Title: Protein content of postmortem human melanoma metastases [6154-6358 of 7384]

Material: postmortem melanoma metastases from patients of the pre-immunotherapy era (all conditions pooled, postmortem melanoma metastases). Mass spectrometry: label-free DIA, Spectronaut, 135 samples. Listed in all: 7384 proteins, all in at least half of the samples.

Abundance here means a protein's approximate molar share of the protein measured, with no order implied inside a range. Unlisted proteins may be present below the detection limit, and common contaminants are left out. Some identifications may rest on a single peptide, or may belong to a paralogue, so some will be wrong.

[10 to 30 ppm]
Gene name	Accession	Name
ABCA6	Q8N139	ATP-binding cassette sub-family A member 6
ABCC4	O15439	ATP-binding cassette sub-family C member 4
ABTB2	Q8N961	Ankyrin repeat and BTB/POZ domain-containing protein 2
ACACB	O00763	Acetyl-CoA carboxylase 2
ACAD11	Q709F0	Acyl-CoA dehydrogenase family member 11
ACTB	P60709	Actin, cytoplasmic 1
AHR	P35869	Aryl hydrocarbon receptor
AKAP1	Q92667	A-kinase anchor protein 1, mitochondrial
AKAP10	O43572	A-kinase anchor protein 10, mitochondrial
AKAP8	O43823	A-kinase anchor protein 8
AMACR	Q9UHK6	Alpha-methylacyl-CoA racemase
AMOTL1	Q8IY63	Angiomotin-like protein 1
ANAPC1	Q9H1A4	Anaphase-promoting complex subunit 1
ANGPTL4	Q9BY76	Angiopoietin-related protein 4
ANKHD1	Q8IWZ3	Ankyrin repeat and KH domain-containing protein 1
ANKZF1	Q9H8Y5	tRNA endonuclease ANKZF1
ANLN	Q9NQW6	Anillin
APOBEC3B	Q9UH17	DNA dC->dU-editing enzyme APOBEC-3B
ARID2	Q68CP9	AT-rich interactive domain-containing protein 2
ASCC1	Q8N9N2	Activating signal cointegrator 1 complex subunit 1
ATP11C	Q8NB49	Phospholipid-transporting ATPase IG
B4GALT1	P15291	Beta-1,4-galactosyltransferase 1
BORCS6	Q96GS4	BLOC-1-related complex subunit 6
BRD3	Q15059	Bromodomain-containing protein 3
C2orf69	Q8N8R5	Mitochondrial protein C2orf69
C6orf47	O95873	Uncharacterized protein C6orf47
CAMK1	Q14012	Calcium/calmodulin-dependent protein kinase type 1
CBX4	O00257	E3 SUMO-protein ligase CBX4
CCDC137	Q6PK04	Coiled-coil domain-containing protein 137
CCNK	O75909	Cyclin-K
CD180	Q99467	CD180 antigen
CDH11	P55287	Cadherin-11
CDK12	Q9NYV4	Cyclin-dependent kinase 12
CENPA	P49450	Histone H3-like centromeric protein A
CERS1	P27544	Ceramide synthase 1
CETN3	O15182	Centrin-3
CHKB	Q9Y259	Choline/ethanolamine kinase
CIZ1	Q9ULV3	Cip1-interacting zinc finger protein
CNNM3	Q8NE01	Metal transporter CNNM3
COLGALT2	Q8IYK4	Procollagen galactosyltransferase 2
CPEB2	Q7Z5Q1	Cytoplasmic polyadenylation element-binding protein 2
CRYBG1	Q9Y4K1	Beta/gamma crystallin domain-containing protein 1
CUL7	Q14999	Cullin-7
DAB2IP	Q5VWQ8	Disabled homolog 2-interacting protein
DDA1	Q9BW61	DET1- and DDB1-associated protein 1
DECR2	Q9NUI1	Peroxisomal 2,4-dienoyl-CoA reductase [(3E)-enoyl-CoA-producing]
DHFR	P00374	Dihydrofolate reductase
DNAJB9	Q9UBS3	DnaJ homolog subfamily B member 9
EDNRB	P24530	Endothelin receptor type B
EEF1AKMT1	Q8WVE0	EEF1A lysine methyltransferase 1
ELP6	Q0PNE2	Elongator complex protein 6
ENGASE	Q8NFI3	Cytosolic endo-beta-N-acetylglucosaminidase
F8A1	P23610	40-kDa huntingtin-associated protein
FAM120C	Q9NX05	Constitutive coactivator of PPAR-gamma-like protein 2
FAM200C	Q8IZ13	Protein FAM200C
FBXO45	P0C2W1	F-box/SPRY domain-containing protein 1
FCN1	O00602	Ficolin-1
FHIP2B	Q86V87	FHF complex subunit HOOK-interacting protein 2B
FLT1	P17948	Vascular endothelial growth factor receptor 1
FXYD3	Q14802	FXYD domain-containing ion transport regulator 3
GCC1	Q96CN9	GRIP and coiled-coil domain-containing protein 1
GCHFR	P30047	GTP cyclohydrolase 1 feedback regulatory protein
GGT1	P19440	Glutathione hydrolase 1 proenzyme
GLCE	O94923	D-glucuronyl C5-epimerase
GLMN	Q92990	Glomulin
GMEB1	Q9Y692	Glucocorticoid modulatory element-binding protein 1
GNB1L	Q9BYB4	Guanine nucleotide-binding protein subunit beta-like protein 1
GORAB	Q5T7V8	RAB6-interacting golgin
GTF2H1	P32780	General transcription factor IIH subunit 1
HELZ2	Q9BYK8	3'-5' exoribonuclease HELZ2
HLTF	Q14527	Helicase-like transcription factor
IGFBP4	P22692	Insulin-like growth factor-binding protein 4
IGHV3-13	P01766	Immunoglobulin heavy variable 3-13
IGHV4-4	A0A075B6R2	Immunoglobulin heavy variable 4-4
IMPA2	O14732	Inositol monophosphatase 2
INSR	P06213	Insulin receptor
INTS9	Q9NV88	Integrator complex subunit 9
ITGA2B	P08514	Integrin alpha-IIb
ITGA4	P13612	Integrin alpha-4
KIAA0930	Q6ICG6	Uncharacterized protein KIAA0930
KIDINS220	Q9ULH0	Kinase D-interacting substrate of 220 kDa
KIF16B	Q96L93	Kinesin-like protein KIF16B
KIF1C	O43896	Kinesin-like protein KIF1C
KIFAP3	Q92845	Kinesin-associated protein 3
LIMCH1	Q9UPQ0	LIM and calponin homology domains-containing protein 1
LOX	P28300	Protein-lysine 6-oxidase
LRATD2	Q96KN1	Protein LRATD2
LRCH4	O75427	Leucine-rich repeat and calponin homology domain-containing protein 4
LRRC14	Q15048	Leucine-rich repeat-containing protein 14
LTBP3	Q9NS15	Latent-transforming growth factor beta-binding protein 3
MAP3K7	O43318	Mitogen-activated protein kinase kinase kinase 7
MARS2	Q96GW9	Methionine--tRNA ligase, mitochondrial
MBOAT2	Q6ZWT7	Membrane-bound glycerophospholipid O-acyltransferase 2
MED1	Q15648	Mediator of RNA polymerase II transcription subunit 1
MED15	Q96RN5	Mediator of RNA polymerase II transcription subunit 15
MED22	Q15528	Mediator of RNA polymerase II transcription subunit 22
MED28	Q9H204	Mediator of RNA polymerase II transcription subunit 28
METTL15	A6NJ78	12S rRNA N(4)-cytidine methyltransferase METTL15
MEX3D	Q86XN8	RNA-binding protein MEX3D
MIB1	Q86YT6	E3 ubiquitin-protein ligase MIB1
MIDEAS	Q6PJG2	Mitotic deacetylase-associated SANT domain protein
MKRN1	Q9UHC7	E3 ubiquitin-protein ligase makorin-1
MMRN1	Q13201	Multimerin-1
MOB3A	Q96BX8	MOB kinase activator 3A
MON1B	Q7L1V2	Vacuolar fusion protein MON1 homolog B
MOXD1	Q6UVY6	DBH-like monooxygenase protein 1
MRFAP1	Q9Y605	MORF4 family-associated protein 1
MRPL35	Q9NZE8	Large ribosomal subunit protein bL35m
MTCL2	O94964	Microtubule cross-linking factor 2
MZT2B	Q6NZ67	Mitotic-spindle organizing protein 2B
N4BP1	O75113	NEDD4-binding protein 1
NAA35	Q5VZE5	N-alpha-acetyltransferase 35, NatC auxiliary subunit
NAAA	Q02083	N-acylethanolamine-hydrolyzing acid amidase
NAT1	P18440	Arylamine N-acetyltransferase 1
NEMP1	O14524	Nuclear envelope integral membrane protein 1
NOC4L	Q9BVI4	Nucleolar complex protein 4 homolog
NOL4L	Q96MY1	Nucleolar protein 4-like
NR3C1	P04150	Glucocorticoid receptor
NSL1	Q96IY1	Kinetochore-associated protein NSL1 homolog
NSUN5	Q96P11	28S rRNA (cytosine-C(5))-methyltransferase
NUDT15	Q9NV35	Nucleotide triphosphate diphosphatase NUDT15
NUP42	O15504	Nucleoporin NUP42
OTULINL	Q9NUU6	Inactive ubiquitin thioesterase OTULINL
PAIP2	Q9BPZ3	Polyadenylate-binding protein-interacting protein 2
PAXBP1	Q9Y5B6	PAX3- and PAX7-binding protein 1
PCBP4	P57723	Poly(rC)-binding protein 4
PCDH1	Q08174	Protocadherin-1
PCMTD1	Q96MG8	Protein-L-isoaspartate O-methyltransferase domain-containing protein 1
PHAF1	Q9BSU1	Phagosome assembly factor 1
PIGG	Q5H8A4	GPI ethanolamine phosphate transferase 2, catalytic subunit
PIK3C2A	O00443	Phosphatidylinositol 4-phosphate 3-kinase C2 domain-containing subunit alpha
PIK3CB	P42338	Phosphatidylinositol 4,5-bisphosphate 3-kinase catalytic subunit beta isoform
PNISR	Q8TF01	Arginine/serine-rich protein PNISR
POLR3D	P05423	DNA-directed RNA polymerase III subunit RPC4
POP4	O95707	Ribonuclease P protein subunit p29
PRKAR1B	P31321	cAMP-dependent protein kinase type I-beta regulatory subunit
PSME4	Q14997	Proteasome activator complex subunit 4
PTPRF	P10586	Receptor-type tyrosine-protein phosphatase F
PXMP2	Q9NR77	Peroxisomal membrane protein 2
QRSL1	Q9H0R6	Glutamyl-tRNA(Gln) amidotransferase subunit A, mitochondrial
QSOX2	Q6ZRP7	Sulfhydryl oxidase 2
RABL2A/RABL2B	Q9UBK7	Rab-like protein 2A
RARS2	Q5T160	Probable arginine--tRNA ligase, mitochondrial
RASA2	Q15283	Ras GTPase-activating protein 2
RIOK3	O14730	Serine/threonine-protein kinase RIO3
RNASEL	Q05823	2-5A-dependent ribonuclease
RSBN1	Q5VWQ0	Lysine-specific demethylase 9
RSBN1L	Q6PCB5	Lysine-specific demethylase RSBN1L
SAAL1	Q96ER3	Protein SAAL1
SASH1	O94885	SAM and SH3 domain-containing protein 1
SCIN	Q9Y6U3	Scinderin
SELENOI	Q9C0D9	Ethanolaminephosphotransferase 1
SFN	P31947	14-3-3 protein sigma
SFSWAP	Q12872	Splicing factor, suppressor of white-apricot homolog
SFT2D3	Q587I9	Vesicle transport protein SFT2C
SLC17A5	Q9NRA2	Sialin
SLC25A36	Q96CQ1	Solute carrier family 25 member 36
SLC35A1	P78382	CMP-sialic acid transporter
SLC39A6	Q13433	Zinc transporter ZIP6
SLC4A2	P04920	Anion exchange protein 2
SMG8	Q8ND04	Nonsense-mediated mRNA decay factor SMG8
SMPD1	P17405	Sphingomyelin phosphodiesterase
SNUPN	O95149	Snurportin-1
SNX33	Q8WV41	Sorting nexin-33
SRA1	Q9HD15	Steroid receptor RNA activator 1
SRFBP1	Q8NEF9	Serum response factor-binding protein 1
STAG3	Q9UJ98	Cohesin subunit SA-3
STARD3	Q14849	StAR-related lipid transfer protein 3
STEEP1	Q9H5V9	STING ER exit protein
SYF2	O95926	Pre-mRNA-splicing factor SYF2
SYNJ1	O43426	Synaptojanin-1
TAF6	P49848	Transcription initiation factor TFIID subunit 6
TANC1	Q9C0D5	Protein TANC1
TERF2	Q15554	Telomeric repeat-binding factor 2
TGFBR1	P36897	TGF-beta receptor type-1
TM7SF2	O76062	Delta(14)-sterol reductase TM7SF2
TMEM104	Q8NE00	Transmembrane protein 104
TMEM209	Q96SK2	Transmembrane protein 209
TMEM50B	P56557	Transmembrane protein 50B
TNFAIP8L2	Q6P589	Tumor necrosis factor alpha-induced protein 8-like protein 2
TRAFD1	O14545	TRAF-type zinc finger domain-containing protein 1
TRAPPC10	P48553	Trafficking protein particle complex subunit 10
TRMT11	Q7Z4G4	tRNA (guanine(10)-N(2))-methyltransferase TRMT11
TSC22D3	Q99576	TSC22 domain family protein 3
UBE2B	P63146	Ubiquitin-conjugating enzyme E2 B
UBL7	Q96S82	Ubiquitin-like protein 7
UBR2	Q8IWV8	E3 ubiquitin-protein ligase UBR2
UBTD2	Q8WUN7	Ubiquitin domain-containing protein 2
UGT2B4	P06133	UDP-glucuronosyltransferase 2B4
UNC93B1	Q9H1C4	Protein unc-93 homolog B1
UPF2	Q9HAU5	Regulator of nonsense transcripts 2
USP19	O94966	Ubiquitin carboxyl-terminal hydrolase 19
USP25	Q9UHP3	Ubiquitin carboxyl-terminal hydrolase 25
VAV3	Q9UKW4	Guanine nucleotide exchange factor VAV3
WAC	Q9BTA9	WW domain-containing adapter protein with coiled-coil
WAPL	Q7Z5K2	Wings apart-like protein homolog
WDR54	Q9H977	WD repeat-containing protein 54
WIZ	O95785	Protein Wiz
YEATS4	O95619	YEATS domain-containing protein 4
ZC2HC1A	Q96GY0	Zinc finger C2HC domain-containing protein 1A
ZFYVE26	Q68DK2	Zinc finger FYVE domain-containing protein 26
ZMIZ1	Q9ULJ6	Zinc finger MIZ domain-containing protein 1
ZNF234	Q14588	Zinc finger protein 234
ZNF384	Q8TF68	Zinc finger protein 384
ZYG11B	Q9C0D3	Protein zyg-11 homolog B